## SIA1 (Sialyltransferase-like protein 1) in Arabidopsis thaliana

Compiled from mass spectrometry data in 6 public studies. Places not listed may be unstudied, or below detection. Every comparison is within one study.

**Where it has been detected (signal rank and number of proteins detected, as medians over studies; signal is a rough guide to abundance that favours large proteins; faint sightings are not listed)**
seed	no. 4000 of 7800 (1 study)
whole plant	no. 4700 of 8500 (2 studies, 3900 to 5400)
root	no. 4500 of 7100 (2 studies, 4400 to 4600)

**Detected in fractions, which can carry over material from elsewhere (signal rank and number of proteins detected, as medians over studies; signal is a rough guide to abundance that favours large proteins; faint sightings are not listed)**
seed, monosomes	no. 1300 of 6300 (1 study)

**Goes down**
seeds of Arabidopsis thaliana accession Cvi-0; imbibed (48 h) vs after-ripened seeds, monosomal fraction: 3.7-fold (n=3)
Arabidopsis thaliana Col-0 plants; nitrogen starvation vs control with nitrogen: 1.7-fold (n=4)
Arabidopsis thaliana plants; nitrogen starvation vs control with nitrogen, in atg5 knockout: 1.6-fold (n=4)
Arabidopsis thaliana plants; nitrogen starvation vs control with nitrogen, in atg7 knockout: 2.1-fold (n=4)
Arabidopsis thaliana plants; nitrogen starvation vs control with nitrogen, in atg8 nine-gene mutant: 1.9-fold (n=4)